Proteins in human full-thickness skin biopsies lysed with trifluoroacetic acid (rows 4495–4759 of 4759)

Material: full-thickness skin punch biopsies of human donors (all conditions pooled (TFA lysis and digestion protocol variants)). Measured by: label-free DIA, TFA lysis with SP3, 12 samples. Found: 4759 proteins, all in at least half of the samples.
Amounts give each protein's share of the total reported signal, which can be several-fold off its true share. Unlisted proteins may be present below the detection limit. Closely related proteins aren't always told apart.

4495. MINDY1 Ubiquitin carboxyl-terminal hydrolase MINDY-1 [Q8N5J2] — 1.5 ppm, seen in 6 of 12
4496. OXA1L Mitochondrial inner membrane protein OXA1L [Q15070] — 1.5 ppm, seen in 7 of 12
4497. TERF2 Telomeric repeat-binding factor 2 [Q15554] — 1.5 ppm, seen in 11 of 12
4498. LIMCH1 LIM and calponin homology domains-containing protein 1 [Q9UPQ0] — 1.5 ppm, seen in 8 of 12
4499. TNS3 Tensin-3 [Q68CZ2] — 1.5 ppm, seen in 6 of 12
4500. TAB1 TGF-beta-activated kinase 1 and MAP3K7-binding protein 1 [Q15750] — 1.5 ppm, seen in 6 of 12
4501. CEBPZ CCAAT/enhancer-binding protein zeta [Q03701] — 1.5 ppm, seen in 9 of 12
4502. DAPK3 Death-associated protein kinase 3 [O43293] — 1.5 ppm, seen in 7 of 12
4503. CHD2 Chromodomain-helicase-DNA-binding protein 2 [O14647] — 1.5 ppm, seen in 8 of 12
4504. STK11IP Serine/threonine-protein kinase 11-interacting protein [Q8N1F8] — 1.5 ppm, seen in 11 of 12
4505. PXMP4 Peroxisomal membrane protein 4 [Q9Y6I8] — 1.5 ppm
4506. NOTCH3 Neurogenic locus notch homolog protein 3 [Q9UM47] — 1.5 ppm, seen in 9 of 12
4507. MTFR1L Mitochondrial fission regulator 1-like [Q9H019] — 1.5 ppm, seen in 8 of 12
4508. YARS2 Tyrosine--tRNA ligase, mitochondrial [Q9Y2Z4] — 1.5 ppm, seen in 10 of 12
4509. PSEN1 Presenilin-1 [P49768] — 1.5 ppm, seen in 6 of 12
4510. RPAP3 RNA polymerase II-associated protein 3 [Q9H6T3] — 1.4 ppm, seen in 8 of 12
4511. CLSTN1 Calsyntenin-1 [O94985] — 1.4 ppm, seen in 9 of 12
4512. FADS1 Acyl-CoA (8-3)-desaturase [O60427] — 1.4 ppm, seen in 6 of 12
4513. SHC1 SHC-transforming protein 1 [P29353] — 1.4 ppm, seen in 9 of 12
4514. TBRG4 FAST kinase domain-containing protein 4 [Q969Z0] — 1.4 ppm, seen in 11 of 12
4515. TMEM106B Transmembrane protein 106B [Q9NUM4] — 1.4 ppm, seen in 9 of 12
4516. ENGASE Cytosolic endo-beta-N-acetylglucosaminidase [Q8NFI3] — 1.4 ppm, seen in 8 of 12
4517. CASP8 Caspase-8 [Q14790] — 1.4 ppm, seen in 7 of 12
4518. DVL2 Segment polarity protein dishevelled homolog DVL-2 [O14641] — 1.4 ppm, seen in 7 of 12
4519. NPR2 Atrial natriuretic peptide receptor 2 [P20594] — 1.4 ppm, seen in 7 of 12
4520. APOL2 Apolipoprotein L2 [Q9BQE5] — 1.4 ppm, seen in 9 of 12
4521. TMEM263 Transmembrane protein 263 [Q8WUH6] — 1.4 ppm, seen in 7 of 12
4522. ABCB6 ATP-binding cassette sub-family B member 6 [Q9NP58] — 1.4 ppm, seen in 10 of 12
4523. MINPP1 Multiple inositol polyphosphate phosphatase 1 [Q9UNW1] — 1.4 ppm, seen in 7 of 12
4524. MARK3 MAP/microtubule affinity-regulating kinase 3 [P27448] — 1.4 ppm, seen in 11 of 12
4525. RUFY3 Protein RUFY3 [Q7L099] — 1.4 ppm, seen in 9 of 12
4526. CWH43 PGAP2-interacting protein [Q9H720] — 1.4 ppm, seen in 10 of 12
4527. RNF213 E3 ubiquitin-protein ligase RNF213 [Q63HN8] — 1.4 ppm
4528. ARRB2 Beta-arrestin-2 [P32121] — 1.4 ppm, seen in 6 of 12
4529. UAP1 UDP-N-acetylhexosamine pyrophosphorylase [Q16222] — 1.4 ppm, seen in 6 of 12
4530. TMOD1 Tropomodulin-1 [P28289] — 1.4 ppm, seen in 8 of 12
4531. MMP9 Matrix metalloproteinase-9 [P14780] — 1.4 ppm, seen in 7 of 12
4532. NDUFS6 NADH dehydrogenase [ubiquinone] iron-sulfur protein 6, mitochondrial [O75380] — 1.4 ppm, seen in 8 of 12
4533. INTS1 Integrator complex subunit 1 [Q8N201] — 1.4 ppm, seen in 10 of 12
4534. GK5 Glycerol kinase 5 [Q6ZS86] — 1.3 ppm, seen in 6 of 12
4535. SLIT3 Slit homolog 3 protein [O75094] — 1.3 ppm, seen in 9 of 12
4536. ZFYVE16 Zinc finger FYVE domain-containing protein 16 [Q7Z3T8] — 1.3 ppm, seen in 10 of 12
4537. COMP Cartilage oligomeric matrix protein [P49747] — 1.3 ppm, seen in 8 of 12
4538. SLC33A1 Acetyl-coenzyme A transporter 1 [O00400] — 1.3 ppm, seen in 6 of 12
4539. INTS6 Integrator complex subunit 6 [Q9UL03] — 1.3 ppm
4540. ITPKC Inositol-trisphosphate 3-kinase C [Q96DU7] — 1.3 ppm, seen in 6 of 12
4541. POLD2 DNA polymerase delta subunit 2 [P49005] — 1.3 ppm, seen in 11 of 12
4542. THBD Thrombomodulin [P07204] — 1.3 ppm, seen in 7 of 12
4543. PRODH Proline dehydrogenase 1, mitochondrial [O43272] — 1.3 ppm, seen in 8 of 12
4544. FMNL2 Formin-like protein 2 [Q96PY5] — 1.3 ppm, seen in 6 of 12
4545. TRIR Telomerase RNA component interacting RNase [Q9BQ61] — 1.3 ppm, seen in 7 of 12
4546. PCNT Pericentrin [O95613] — 1.3 ppm, seen in 9 of 12
4547. THNSL1 Threonine synthase-like 1 [Q8IYQ7] — 1.3 ppm, seen in 9 of 12
4548. CDK9 Cyclin-dependent kinase 9 [P50750] — 1.3 ppm, seen in 7 of 12
4549. ICOSLG ICOS ligand [O75144] — 1.3 ppm
4550. TRIM4 E3 ubiquitin-protein ligase TRIM4 [Q9C037] — 1.3 ppm, seen in 7 of 12
4551. CHKB Choline/ethanolamine kinase [Q9Y259] — 1.3 ppm, seen in 6 of 12
4552. NHERF2 Na(+)/H(+) exchange regulatory cofactor NHE-RF2 [Q15599] — 1.3 ppm, seen in 6 of 12
4553. METTL1 tRNA (guanine-N(7)-)-methyltransferase [Q9UBP6] — 1.3 ppm, seen in 9 of 12
4554. RALBP1 RalA-binding protein 1 [Q15311] — 1.3 ppm, seen in 7 of 12
4555. IPO8 Importin-8 [O15397] — 1.2 ppm, seen in 10 of 12
4556. SBF2 Myotubularin-related protein 13 [Q86WG5] — 1.2 ppm, seen in 10 of 12
4557. SCAF1 Splicing factor, arginine/serine-rich 19 [Q9H7N4] — 1.2 ppm, seen in 11 of 12
4558. DDX50 ATP-dependent RNA helicase DDX50 [Q9BQ39] — 1.2 ppm, seen in 9 of 12
4559. INTS10 Integrator complex subunit 10 [Q9NVR2] — 1.2 ppm, seen in 11 of 12
4560. PKLR Pyruvate kinase PKLR [P30613] — 1.2 ppm, seen in 7 of 12
4561. PPIP5K1 Inositol hexakisphosphate and diphosphoinositol-pentakisphosphate kinase 1 [Q6PFW1] — 1.2 ppm
4562. SPATA20 Spermatogenesis-associated protein 20 [Q8TB22] — 1.2 ppm, seen in 10 of 12
4563. RRP1B Ribosomal RNA processing protein 1 homolog B [Q14684] — 1.2 ppm, seen in 9 of 12
4564. MMRN2 Multimerin-2 [Q9H8L6] — 1.2 ppm, seen in 11 of 12
4565. ERCC2 General transcription and DNA repair factor IIH helicase subunit XPD [P18074] — 1.2 ppm, seen in 7 of 12
4566. ELMO2 Engulfment and cell motility protein 2 [Q96JJ3] — 1.2 ppm, seen in 11 of 12
4567. EPHB4 Ephrin type-B receptor 4 [P54760] — 1.2 ppm, seen in 7 of 12
4568. CLP1 Polyribonucleotide 5'-hydroxyl-kinase Clp1 [Q92989] — 1.2 ppm, seen in 9 of 12
4569. GOLT1B Vesicle transport protein GOT1B [Q9Y3E0] — 1.2 ppm, seen in 10 of 12
4570. MORC3 MORC family CW-type zinc finger protein 3 [Q14149] — 1.2 ppm
4571. HEATR3 HEAT repeat-containing protein 3 [Q7Z4Q2] — 1.2 ppm, seen in 10 of 12
4572. NMRK1 Nicotinamide riboside kinase 1 [Q9NWW6] — 1.2 ppm, seen in 6 of 12
4573. LYST Lysosomal-trafficking regulator [Q99698] — 1.2 ppm, seen in 11 of 12
4574. NOL6 Nucleolar protein 6 [Q9H6R4] — 1.2 ppm
4575. RNASEL 2-5A-dependent ribonuclease [Q05823] — 1.1 ppm
4576. MAPKAPK3 MAP kinase-activated protein kinase 3 [Q16644] — 1.1 ppm
4577. TSC22D4 TSC22 domain family protein 4 [Q9Y3Q8] — 1.1 ppm, seen in 7 of 12
4578. DCTPP1 dCTP pyrophosphatase 1 [Q9H773] — 1.1 ppm, seen in 10 of 12
4579. DPF2 Zinc finger protein ubi-d4 [Q92785] — 1.1 ppm, seen in 6 of 12
4580. EHHADH Peroxisomal bifunctional enzyme [Q08426] — 1.1 ppm, seen in 11 of 12
4581. MPHOSPH10 U3 small nucleolar ribonucleoprotein protein MPP10 [O00566] — 1.1 ppm, seen in 6 of 12
4582. IMPDH1 Inosine-5'-monophosphate dehydrogenase 1 [P20839] — 1.1 ppm, seen in 9 of 12
4583. STRN4 Striatin-4 [Q9NRL3] — 1.1 ppm
4584. ITSN2 Intersectin-2 [Q9NZM3] — 1.1 ppm, seen in 6 of 12
4585. TSTD1 Thiosulfate:glutathione sulfurtransferase [Q8NFU3] — 1.1 ppm, seen in 6 of 12
4586. NUDT12 NAD-capped RNA hydrolase NUDT12 [Q9BQG2] — 1.1 ppm, seen in 6 of 12
4587. FBXL20 F-box/LRR-repeat protein 20 [Q96IG2] — 1.1 ppm, seen in 8 of 12
4588. MAP3K4 Mitogen-activated protein kinase kinase kinase 4 [Q9Y6R4] — 1.1 ppm, seen in 11 of 12
4589. ACP6 Lysophosphatidic acid phosphatase type 6 [Q9NPH0] — 1.1 ppm, seen in 6 of 12
4590. CNOT10 CCR4-NOT transcription complex subunit 10 [Q9H9A5] — 1.1 ppm, seen in 6 of 12
4591. ATRX Transcriptional regulator ATRX [P46100] — 1.1 ppm, seen in 10 of 12
4592. EXOSC6 Exosome complex component MTR3 [Q5RKV6] — 1.1 ppm, seen in 6 of 12
4593. ABCA12 Glucosylceramide transporter ABCA12 [Q86UK0] — 1 ppm, seen in 8 of 12
4594. CTR9 RNA polymerase-associated protein CTR9 homolog [Q6PD62] — 1 ppm, seen in 6 of 12
4595. CCDC50 Coiled-coil domain-containing protein 50 [Q8IVM0] — 1 ppm, seen in 6 of 12
4596. VSIG10L V-set and immunoglobulin domain-containing protein 10-like [Q86VR7] — 1 ppm, seen in 8 of 12
4597. TTC4 Tetratricopeptide repeat protein 4 [O95801] — 1 ppm, seen in 7 of 12
4598. RICTOR Rapamycin-insensitive companion of mTOR [Q6R327] — 1 ppm, seen in 6 of 12
4599. CRADD Death domain-containing protein CRADD [P78560] — 1 ppm, seen in 8 of 12
4600. HEXIM1 Protein HEXIM1 [O94992] — 1 ppm, seen in 7 of 12
4601. CPD Carboxypeptidase D [O75976] — 1 ppm, seen in 8 of 12
4602. UTP25 U3 small nucleolar RNA-associated protein 25 homolog [Q68CQ4] — 1 ppm, seen in 9 of 12
4603. LRRN4CL LRRN4 C-terminal-like protein [Q8ND94] — 1 ppm, seen in 9 of 12
4604. NEU1 Sialidase-1 [Q99519] — 1 ppm, seen in 8 of 12
4605. RPAP1 RNA polymerase II-associated protein 1 [Q9BWH6] — 1 ppm, seen in 8 of 12
4606. AVIL Advillin [O75366] — 1 ppm, seen in 7 of 12
4607. TGFBRAP1 Transforming growth factor-beta receptor-associated protein 1 [Q8WUH2] — 0.99 ppm, seen in 9 of 12
4608. GAR1 H/ACA ribonucleoprotein complex subunit 1 [Q9NY12] — 0.99 ppm, seen in 11 of 12
4609. TLE5 TLE family member 5 [Q08117] — 0.99 ppm, seen in 9 of 12
4610. SMN1 Survival motor neuron protein [Q16637] — 0.99 ppm, seen in 7 of 12
4611. TRMT61A tRNA (adenine(58)-N(1))-methyltransferase catalytic subunit TRMT61A [Q96FX7] — 0.98 ppm, seen in 8 of 12
4612. LCN2 Neutrophil gelatinase-associated lipocalin [P80188] — 0.98 ppm, seen in 6 of 12
4613. MTR Methionine synthase [Q99707] — 0.97 ppm, seen in 10 of 12
4614. FAM83C Protein FAM83C [Q9BQN1] — 0.97 ppm, seen in 6 of 12
4615. TCIRG1 V-type proton ATPase 116 kDa subunit a 3 [Q13488] — 0.96 ppm, seen in 10 of 12
4616. HOOK2 Protein Hook homolog 2 [Q96ED9] — 0.96 ppm, seen in 6 of 12
4617. CALHM2 Calcium homeostasis modulator protein 2 [Q9HA72] — 0.96 ppm, seen in 9 of 12
4618. MTMR2 Phosphatidylinositol-3,5-bisphosphate 3-phosphatase MTMR2 [Q13614] — 0.96 ppm, seen in 10 of 12
4619. UBE4B Ubiquitin conjugation factor E4 B [O95155] — 0.95 ppm, seen in 8 of 12
4620. CDK7 Cyclin-dependent kinase 7 [P50613] — 0.95 ppm, seen in 9 of 12
4621. CRELD1 Protein disulfide isomerase CRELD1 [Q96HD1] — 0.95 ppm, seen in 6 of 12
4622. CDC40 Pre-mRNA-processing factor 17 [O60508] — 0.95 ppm, seen in 8 of 12
4623. RNF170 E3 ubiquitin-protein ligase RNF170 [Q96K19] — 0.93 ppm, seen in 7 of 12
4624. TNIP1 TNFAIP3-interacting protein 1 [Q15025] — 0.93 ppm, seen in 6 of 12
4625. BTAF1 TATA-binding protein-associated factor 172 [O14981] — 0.92 ppm, seen in 8 of 12
4626. EHBP1L1 EH domain-binding protein 1-like protein 1 [Q8N3D4] — 0.92 ppm, seen in 10 of 12
4627. RIPOR1 Rho family-interacting cell polarization regulator 1 [Q6ZS17] — 0.92 ppm, seen in 8 of 12
4628. HSD17B7 3-keto-steroid reductase/17-beta-hydroxysteroid dehydrogenase 7 [P56937] — 0.91 ppm, seen in 11 of 12
4629. CYP4F3 Cytochrome P450 4F3 [Q08477] — 0.91 ppm, seen in 6 of 12
4630. DAGLB Diacylglycerol lipase-beta [Q8NCG7] — 0.91 ppm, seen in 8 of 12
4631. CNOT11 CCR4-NOT transcription complex subunit 11 [Q9UKZ1] — 0.91 ppm, seen in 7 of 12
4632. KCTD15 BTB/POZ domain-containing protein KCTD15 [Q96SI1] — 0.89 ppm, seen in 6 of 12
4633. ITGB3 Integrin beta-3 [P05106] — 0.89 ppm, seen in 6 of 12
4634. PSMG2 Proteasome assembly chaperone 2 [Q969U7] — 0.89 ppm, seen in 10 of 12
4635. SSC5D Soluble scavenger receptor cysteine-rich domain-containing protein SSC5D [A1L4H1] — 0.88 ppm
4636. SIL1 Nucleotide exchange factor SIL1 [Q9H173] — 0.87 ppm, seen in 8 of 12
4637. AP4B1 AP-4 complex subunit beta-1 [Q9Y6B7] — 0.87 ppm, seen in 8 of 12
4638. MAU2 MAU2 chromatid cohesion factor homolog [Q9Y6X3] — 0.87 ppm, seen in 11 of 12
4639. MED14 Mediator of RNA polymerase II transcription subunit 14 [O60244] — 0.86 ppm, seen in 6 of 12
4640. CLIC6 Chloride intracellular channel protein 6 [Q96NY7] — 0.85 ppm, seen in 8 of 12
4641. CENPC Centromere protein C [Q03188] — 0.85 ppm, seen in 8 of 12
4642. NTHL1 Endonuclease III-like protein 1 [P78549] — 0.85 ppm, seen in 9 of 12
4643. ERBB3 Receptor tyrosine-protein kinase erbB-3 [P21860] — 0.85 ppm, seen in 9 of 12
4644. RMND1 Required for meiotic nuclear division protein 1 homolog [Q9NWS8] — 0.84 ppm, seen in 6 of 12
4645. FAM50A Protein FAM50A [Q14320] — 0.84 ppm, seen in 8 of 12
4646. MED23 Mediator of RNA polymerase II transcription subunit 23 [Q9ULK4] — 0.84 ppm, seen in 11 of 12
4647. DMXL1 DmX-like protein 1 [Q9Y485] — 0.83 ppm, seen in 7 of 12
4648. PIK3C2B Phosphatidylinositol 4-phosphate 3-kinase C2 domain-containing subunit beta [O00750] — 0.83 ppm, seen in 11 of 12
4649. Q6ZSR9 Uncharacterized protein FLJ45252 — 0.83 ppm, seen in 11 of 12
4650. CUX1 Protein CASP [Q13948] — 0.82 ppm, seen in 6 of 12
4651. ATP6AP2 Renin receptor [O75787] — 0.82 ppm, seen in 9 of 12
4652. NCOR2 Nuclear receptor corepressor 2 [Q9Y618] — 0.82 ppm, seen in 6 of 12
4653. DLG5 Disks large homolog 5 [Q8TDM6] — 0.81 ppm, seen in 6 of 12
4654. IRF2BP1 Interferon regulatory factor 2-binding protein 1 [Q8IU81] — 0.8 ppm, seen in 7 of 12
4655. MRPL21 Large ribosomal subunit protein bL21m [Q7Z2W9] — 0.8 ppm, seen in 6 of 12
4656. XIAP E3 ubiquitin-protein ligase XIAP [P98170] — 0.8 ppm, seen in 9 of 12
4657. ALG1 Chitobiosyldiphosphodolichol beta-mannosyltransferase [Q9BT22] — 0.79 ppm, seen in 6 of 12
4658. RNF40 E3 ubiquitin-protein ligase BRE1B [O75150] — 0.78 ppm, seen in 11 of 12
4659. RASAL1 RasGAP-activating-like protein 1 [O95294] — 0.78 ppm, seen in 9 of 12
4660. BIRC6 Dual E2 ubiquitin-conjugating enzyme/E3 ubiquitin-protein ligase BIRC6 [Q9NR09] — 0.77 ppm, seen in 11 of 12
4661. ATG9A Autophagy-related protein 9A [Q7Z3C6] — 0.77 ppm, seen in 8 of 12
4662. SEC11C Signal peptidase complex catalytic subunit SEC11C [Q9BY50] — 0.76 ppm, seen in 8 of 12
4663. GPR107 Protein GPR107 [Q5VW38] — 0.76 ppm, seen in 6 of 12
4664. DGKQ Diacylglycerol kinase theta [P52824] — 0.75 ppm, seen in 6 of 12
4665. BCAS3 BCAS3 microtubule associated cell migration factor [Q9H6U6] — 0.75 ppm, seen in 6 of 12
4666. WDR70 WD repeat-containing protein 70 [Q9NW82] — 0.75 ppm, seen in 6 of 12
4667. SIRT3 NAD-dependent protein deacetylase sirtuin-3, mitochondrial [Q9NTG7] — 0.75 ppm, seen in 9 of 12
4668. CWC22 Pre-mRNA-splicing factor CWC22 homolog [Q9HCG8] — 0.75 ppm, seen in 8 of 12
4669. SLC25A46 Mitochondrial outer membrane protein SLC25A46 [Q96AG3] — 0.75 ppm, seen in 6 of 12
4670. TMPPE Transmembrane protein with metallophosphoesterase domain [Q6ZT21] — 0.74 ppm, seen in 8 of 12
4671. PIK3C2A Phosphatidylinositol 4-phosphate 3-kinase C2 domain-containing subunit alpha [O00443] — 0.73 ppm, seen in 9 of 12
4672. DCUN1D5 DCN1-like protein 5 [Q9BTE7] — 0.72 ppm, seen in 10 of 12
4673. NSMCE3 Non-structural maintenance of chromosomes element 3 homolog [Q96MG7] — 0.72 ppm, seen in 7 of 12
4674. PID1 PTB-containing, cubilin and LRP1-interacting protein [Q7Z2X4] — 0.72 ppm, seen in 7 of 12
4675. IDS Iduronate 2-sulfatase [P22304] — 0.71 ppm, seen in 8 of 12
4676. ENPP4 Bis(5'-adenosyl)-triphosphatase ENPP4 [Q9Y6X5] — 0.71 ppm
4677. EEPD1 Endonuclease/exonuclease/phosphatase family domain-containing protein 1 [Q7L9B9] — 0.7 ppm, seen in 6 of 12
4678. ARVCF Splicing regulator ARVCF [O00192] — 0.7 ppm, seen in 7 of 12
4679. VPS8 Vacuolar protein sorting-associated protein 8 homolog [Q8N3P4] — 0.69 ppm
4680. APTX Aprataxin [Q7Z2E3] — 0.69 ppm, seen in 8 of 12
4681. TIMM21 Mitochondrial import inner membrane translocase subunit Tim21 [Q9BVV7] — 0.69 ppm, seen in 7 of 12
4682. ZMYND11 Zinc finger MYND domain-containing protein 11 [Q15326] — 0.68 ppm, seen in 6 of 12
4683. DOP1B Protein DOP1B [Q9Y3R5] — 0.68 ppm, seen in 6 of 12
4684. BRD1 Bromodomain-containing protein 1 [O95696] — 0.67 ppm
4685. IQSEC1 IQ motif and SEC7 domain-containing protein 1 [Q6DN90] — 0.66 ppm, seen in 8 of 12
4686. NT5DC2 5'-nucleotidase domain-containing protein 2 [Q9H857] — 0.66 ppm, seen in 7 of 12
4687. CHMP7 Charged multivesicular body protein 7 [Q8WUX9] — 0.66 ppm, seen in 11 of 12
4688. AGAP3 Arf-GAP with GTPase, ANK repeat and PH domain-containing protein 3 [Q96P47] — 0.66 ppm, seen in 6 of 12
4689. UGT3A2 UDP-glucuronosyltransferase 3A2 [Q3SY77] — 0.65 ppm, seen in 7 of 12
4690. FZD7 Frizzled-7 [O75084] — 0.65 ppm, seen in 8 of 12
4691. MAP4K4 Mitogen-activated protein kinase kinase kinase kinase 4 [O95819] — 0.64 ppm, seen in 6 of 12
4692. PBX1 Pre-B-cell leukemia transcription factor 1 [P40424] — 0.64 ppm, seen in 7 of 12
4693. CTDSP1 Carboxy-terminal domain RNA polymerase II polypeptide A small phosphatase 1 [Q9GZU7] — 0.63 ppm, seen in 11 of 12
4694. INTS9 Integrator complex subunit 9 [Q9NV88] — 0.63 ppm, seen in 9 of 12
4695. RINT1 RAD50-interacting protein 1 [Q6NUQ1] — 0.63 ppm, seen in 9 of 12
4696. KIT Mast/stem cell growth factor receptor Kit [P10721] — 0.62 ppm, seen in 6 of 12
4697. NCF1/NCF1B/NCF1C Neutrophil cytosol factor 1 [P14598] — 0.62 ppm, seen in 6 of 12
4698. CHM Rab proteins geranylgeranyltransferase component A 1 [P24386] — 0.62 ppm
4699. SFSWAP Splicing factor, suppressor of white-apricot homolog [Q12872] — 0.62 ppm, seen in 11 of 12
4700. PITPNM3 Membrane-associated phosphatidylinositol transfer protein 3 [Q9BZ71] — 0.6 ppm, seen in 8 of 12
4701. UBR1 E3 ubiquitin-protein ligase UBR1 [Q8IWV7] — 0.6 ppm, seen in 9 of 12
4702. AFG2A ATPase family gene 2 protein homolog A [Q8NB90] — 0.6 ppm, seen in 6 of 12
4703. SDE2 Splicing regulator SDE2 [Q6IQ49] — 0.59 ppm, seen in 7 of 12
4704. TOX4 TOX high mobility group box family member 4 [O94842] — 0.59 ppm, seen in 8 of 12
4705. SLC30A9 Proton-coupled zinc antiporter SLC30A9, mitochondrial [Q6PML9] — 0.59 ppm, seen in 6 of 12
4706. F8A1 40-kDa huntingtin-associated protein [P23610] — 0.58 ppm, seen in 7 of 12
4707. SAMD4B Protein Smaug homolog 2 [Q5PRF9] — 0.57 ppm, seen in 8 of 12
4708. UBR5 E3 ubiquitin-protein ligase UBR5 [O95071] — 0.56 ppm, seen in 11 of 12
4709. TIMM29 Mitochondrial import inner membrane translocase subunit Tim29 [Q9BSF4] — 0.55 ppm, seen in 6 of 12
4710. TRMT1 tRNA (guanine(26)-N(2))-dimethyltransferase [Q9NXH9] — 0.55 ppm, seen in 6 of 12
4711. FSTL1 Follistatin-related protein 1 [Q12841] — 0.55 ppm, seen in 6 of 12
4712. KLC4 Kinesin light chain 4 [Q9NSK0] — 0.52 ppm, seen in 6 of 12
4713. FNBP1L Formin-binding protein 1-like [Q5T0N5] — 0.52 ppm, seen in 6 of 12
4714. SELENOF Selenoprotein F [O60613] — 0.51 ppm, seen in 7 of 12
4715. PNISR Arginine/serine-rich protein PNISR [Q8TF01] — 0.51 ppm, seen in 7 of 12
4716. SMC2 Structural maintenance of chromosomes protein 2 [O95347] — 0.5 ppm, seen in 9 of 12
4717. IRF9 Interferon regulatory factor 9 [Q00978] — 0.48 ppm, seen in 6 of 12
4718. MX1 Interferon-induced GTP-binding protein Mx1 [P20591] — 0.48 ppm, seen in 6 of 12
4719. MTMR14 Phosphatidylinositol-3,5-bisphosphate 3-phosphatase MTMR14 [Q8NCE2] — 0.48 ppm, seen in 7 of 12
4720. PACS2 Phosphofurin acidic cluster sorting protein 2 [Q86VP3] — 0.47 ppm, seen in 8 of 12
4721. OTUD7B OTU domain-containing protein 7B [Q6GQQ9] — 0.46 ppm, seen in 10 of 12
4722. CRYBG3 Very large A-kinase anchor protein [Q68DQ2] — 0.46 ppm, seen in 6 of 12
4723. MMRN1 Multimerin-1 [Q13201] — 0.46 ppm, seen in 10 of 12
4724. USP40 Ubiquitin carboxyl-terminal hydrolase 40 [Q9NVE5] — 0.46 ppm, seen in 6 of 12
4725. CHUK Inhibitor of nuclear factor kappa-B kinase subunit alpha [O15111] — 0.46 ppm, seen in 9 of 12
4726. HLA-DMB HLA class II histocompatibility antigen, DM beta chain [P28068] — 0.45 ppm, seen in 6 of 12
4727. POP1 Ribonucleases P/MRP protein subunit POP1 [Q99575] — 0.44 ppm, seen in 7 of 12
4728. YTHDC1 YTH domain-containing protein 1 [Q96MU7] — 0.44 ppm, seen in 11 of 12
4729. ZC2HC1A Zinc finger C2HC domain-containing protein 1A [Q96GY0] — 0.42 ppm, seen in 6 of 12
4730. ARHGAP45 Rho GTPase-activating protein 45 [Q92619] — 0.41 ppm, seen in 7 of 12
4731. POP4 Ribonuclease P protein subunit p29 [O95707] — 0.39 ppm, seen in 6 of 12
4732. USP54 Ubiquitin carboxyl-terminal hydrolase 54 [Q70EL1] — 0.39 ppm, seen in 9 of 12
4733. AP5Z1 AP-5 complex subunit zeta-1 [O43299] — 0.36 ppm, seen in 7 of 12
4734. RGN Regucalcin [Q15493] — 0.36 ppm, seen in 8 of 12
4735. PPP1R10 Serine/threonine-protein phosphatase 1 regulatory subunit 10 [Q96QC0] — 0.36 ppm, seen in 7 of 12
4736. KIF21A Kinesin-like protein KIF21A [Q7Z4S6] — 0.36 ppm, seen in 6 of 12
4737. PTRHD1 Putative peptidyl-tRNA hydrolase PTRHD1 [Q6GMV3] — 0.36 ppm, seen in 9 of 12
4738. ATG4B Cysteine protease ATG4B [Q9Y4P1] — 0.35 ppm, seen in 9 of 12
4739. DOCK6 Dedicator of cytokinesis protein 6 [Q96HP0] — 0.35 ppm, seen in 8 of 12
4740. MPHOSPH8 M-phase phosphoprotein 8 [Q99549] — 0.34 ppm, seen in 9 of 12
4741. KCNN4 Intermediate conductance calcium-activated potassium channel protein 4 [O15554] — 0.34 ppm, seen in 7 of 12
4742. HSF1 Heat shock factor protein 1 [Q00613] — 0.31 ppm, seen in 7 of 12
4743. ZFP91 E3 ubiquitin-protein ligase ZFP91 [Q96JP5] — 0.31 ppm, seen in 7 of 12
4744. HACE1 E3 ubiquitin-protein ligase HACE1 [Q8IYU2] — 0.3 ppm, seen in 8 of 12
4745. ANAPC1 Anaphase-promoting complex subunit 1 [Q9H1A4] — 0.29 ppm, seen in 8 of 12
4746. PIGN GPI ethanolamine phosphate transferase 1 [O95427] — 0.29 ppm
4747. LRRC41 Leucine-rich repeat-containing protein 41 [Q15345] — 0.29 ppm, seen in 6 of 12
4748. BRAT1 Integrator complex assembly factor BRAT1 [Q6PJG6] — 0.28 ppm, seen in 8 of 12
4749. ISCA2 Iron-sulfur cluster assembly 2 homolog, mitochondrial [Q86U28] — 0.26 ppm, seen in 6 of 12
4750. DUS2 tRNA-dihydrouridine(20) synthase [NAD(P)+]-like [Q9NX74] — 0.25 ppm, seen in 7 of 12
4751. MRPL53 Large ribosomal subunit protein mL53 [Q96EL3] — 0.24 ppm, seen in 11 of 12
4752. CHD1L Chromodomain-helicase-DNA-binding protein 1-like [Q86WJ1] — 0.23 ppm, seen in 6 of 12
4753. TBCK TBC domain-containing protein kinase-like protein [Q8TEA7] — 0.21 ppm, seen in 7 of 12
4754. FIG4 Polyphosphoinositide phosphatase [Q92562] — 0.18 ppm, seen in 7 of 12
4755. CDK19 Cyclin-dependent kinase 19 [Q9BWU1] — 0.18 ppm, seen in 7 of 12
4756. ANKRD17 Ankyrin repeat domain-containing protein 17 [O75179] — 0.15 ppm, seen in 6 of 12
4757. RFX1 MHC class II regulatory factor RFX1 [P22670] — 0.14 ppm, seen in 6 of 12
4758. DPAGT1 UDP-N-acetylglucosamine--dolichyl-phosphate N-acetylglucosaminephosphotransferase [Q9H3H5] — 0.095 ppm, seen in 6 of 12
4759. DPH1 2-(3-amino-3-carboxypropyl)histidine synthase subunit 1 [Q9BZG8] — 0.076 ppm, seen in 6 of 12